Title: Vamp3, Vesicle-associated membrane protein 3, Rattus norvegicus

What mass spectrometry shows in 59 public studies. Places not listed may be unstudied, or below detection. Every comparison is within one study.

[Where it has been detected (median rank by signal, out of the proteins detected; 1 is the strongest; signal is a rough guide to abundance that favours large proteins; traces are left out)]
cultured neuronal cells — no. 240 of 6300 (1 study)
trigeminal ganglion — no. 620 of 4800 (1 study)
cerebral cortex — no. 720 of 3900 (1 study)
spermatocytes — no. 780 of 4300 (1 study)
C6 cells — no. 440 of 1300 (1 study)
spinal cord — no. 930 of 5500 (4 studies, 490 to 3000)
bone marrow mesenchymal stromal cells — no. 1100 of 7300 (1 study)
spleen — no. 670 of 2600 (1 study)
left atrium — no. 990 of 5600 (1 study)
spermatids — no. 920 of 4200 (1 study)
right atrium — no. 1100 of 5700 (1 study)
blood — no. 540 of 1400 (1 study)
NR8383 cells — no. 890 of 3700 (2 studies, 630 to 1200)
lung — no. 920 of 3900 (2 studies, 710 to 1100)
Sertoli cells — no. 1000 of 4400 (1 study)
left ventricle — no. 1100 of 5400 (1 study)
NR8383 macrophages — no. 580 of 1300 (1 study)
cardiomyocytes — no. 1100 of 4000 (3 studies, 360 to 3100)
kidney — no. 1400 of 5100 (5 studies, 1200 to 4000)
right ventricle — no. 1400 of 5300 (1 study)
cardiac fibroblasts — no. 1100 of 2800 (1 study)
testis — no. 1200 of 3100 (3 studies, 940 to 1200)
ependymal cells — no. 700 of 1100 (1 study)
skeletal muscle — no. 1100 of 2600 (2 studies, 880 to 1400)
biotube graft — no. 900 of 1600 (1 study)
heart — no. 1300 of 3200 (6 studies, 480 to 2600)
heart ventricle — no. 1100 of 2100 (1 study)
colon — no. 1000 of 1800 (1 study)
INS-1E cells — no. 1900 of 6300 (2 studies, 1500 to 2300)
cerebellar white matter — no. 1800 of 4900 (1 study)
INS-1 cells — no. 1900 of 5000 (1 study)
heart left ventricle — no. 1500 of 3300 (2 studies, 660 to 2400)
cochlea — no. 1200 of 2000 (1 study)
cardiomyocyte-neuron co-culture — no. 1400 of 2500 (1 study)
hippocampus — no. 2200 of 5600 (5 studies, 1200 to 5300)
glomerulus — no. 2300 of 6200 (1 study)
liver — no. 1800 of 3400 (5 studies, 1300 to 2200)
medial amygdala — no. 2300 of 4500 (1 study)
PC12 cells — no. 2100 of 3600 (1 study)
brain — no. 1900 of 3100 (4 studies, 300 to 5100)
cerebellum molecular layer — no. 2500 of 5100 (1 study)
kidney tubules — no. 2800 of 5900 (1 study)
atrial cardiomyocytes — no. 2400 of 4400 (1 study)
primitive heart tube — no. 4800 of 7100 (1 study)

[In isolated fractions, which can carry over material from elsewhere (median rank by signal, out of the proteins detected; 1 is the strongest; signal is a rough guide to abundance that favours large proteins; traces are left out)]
brain, synaptic vesicles — no. 66 of 2300 (2 studies, 17 to 120)
INS-1E cells, membranes — no. 1700 of 9300 (1 study)
liver, microsomes — no. 1400 of 5400 (1 study)

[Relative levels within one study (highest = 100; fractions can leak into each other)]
heart 100, lung 54, spleen 52, skeletal muscle 42, down to brain 15
fractions of INS-1E cells: membranes 100, whole 55, nucleus 30, cytoplasm 8

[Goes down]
3D spheroid culture vs 2D monolayer culture [primary cells from DMBA-induced mammary tumours of female Wistar rats, expanded in culture]: 1.5x (n=5)

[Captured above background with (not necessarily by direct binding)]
UV crosslinking vs no UV, after pacSph labelling [streptavidin pull-downs of pacSph-labelled sphingolipid-protein complexes from Sgpl1-knockout rat Ins1E cells]: 4.6x (n=4, technical repeats)

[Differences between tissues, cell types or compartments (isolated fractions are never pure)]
brain vs liver [Rattus norvegicus]: 9.7x higher (n=3)
cytoplasm vs total lysate [Rattus norvegicus INS-1E cells]: 9.3x lower (n=3)
nucleus vs total lysate [Rattus norvegicus INS-1E cells]: 1.9x lower (n=3)
kidney vs liver [Rattus norvegicus]: 1.6x higher (n=3)
skeletal muscle vs heart [Rattus norvegicus]: 2x lower (n=8, technical repeats)
testis vs kidney [Rattus norvegicus]: 1.5x higher (n=4)
testis vs liver [Rattus norvegicus]: 2.3x higher (n=3)

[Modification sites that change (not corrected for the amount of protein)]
S15 phosphorylation (P63025): TPA vs untreated [differentiated rat L6 myotubes]: 9.2x higher (n=3)
S67 phosphorylation (P63025): myocardial hypertrophy and fibrosis model vs control [rat cardiac cells in an in vitro model of myocardial hypertrophy and fibrosis]: 1.5x lower (n=3)